## ECHDC1 – Ethylmalonyl-CoA decarboxylase, Sus scrofa

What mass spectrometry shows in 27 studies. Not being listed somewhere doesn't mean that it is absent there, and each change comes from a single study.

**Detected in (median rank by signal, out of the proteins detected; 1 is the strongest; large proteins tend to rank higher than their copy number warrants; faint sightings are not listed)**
liver  rank 380 of 3700 (2 studies, 320 to 430)
breast  rank 400 of 2200 (1 study)
caudate nucleus  rank 750 of 5100 (1 study)
kidney  rank 650 of 3300 (1 study)
pancreatic ductal organoids  rank 1200 of 8300 (1 study)
cerebral cortex  rank 1200 of 4600 (1 study)
right atrium  rank 1400 of 5200 (1 study)
heart  rank 940 of 2400 (1 study)
vocal fold  rank 780 of 1600 (1 study)
left atrium  rank 1400 of 5200 (1 study)
left ventricle  rank 1400 of 5000 (1 study)
lung  rank 1300 of 4200 (2 studies, 1000 to 1600)
fermented sausage (Sus scrofa with Lactococcus lactis)  rank 940 of 1900 (1 study)
pancreas  rank 1800 of 6500 (2 studies, 1700 to 1800)
heart  rank 850 of 1400 (1 study)
small intestine submucosa  rank 850 of 1300 (1 study)
right ventricle  rank 1700 of 5000 (1 study)
IPEC-J2 cells  rank 1100 of 2000 (1 study)
skeletal muscle  rank 1300 of 3000 (1 study)
ileum  rank 1400 of 3300 (1 study)
distal colon  rank 1500 of 3200 (1 study)
IPEC-J2 cells (Sus scrofa with Salmonella enterica)  rank 1200 of 2100 (1 study)
proximal colon  rank 1800 of 3500 (1 study)
lung lower lobe  rank 1700 of 3200 (1 study)
lung upper lobe  rank 1700 of 2900 (1 study)
artery  rank 1400 of 2100 (1 study)
duodenum  rank 1800 of 3500 (1 study)
heart left ventricle  rank 1900 of 3500 (1 study)
lung  rank 2300 of 4600 (1 study)
longissimus dorsi muscle  rank 2400 of 5100 (1 study)
pituitary gland  rank 2800 of 6400 (1 study)
endometrium  rank 3400 of 5100 (1 study)
anterior pituitary cells  rank 4000 of 6400 (1 study)

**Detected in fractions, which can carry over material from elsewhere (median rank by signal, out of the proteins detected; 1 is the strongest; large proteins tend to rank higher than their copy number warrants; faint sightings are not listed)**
liver, cytosol  rank 130 of 1300 (1 study)

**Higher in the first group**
abdominal sepsis with early APRV vs sham laparotomy — blood plasma of female Yorkshire pigs depleted of abundant proteins, 36 h into the experiment — 5× (n=4)

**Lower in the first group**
Duchenne muscular dystrophy model (DMD exon 52 deletion) vs wild type — skeletal muscle (tibialis cranialis) of 3.5-month-old pigs — 2× (n=3)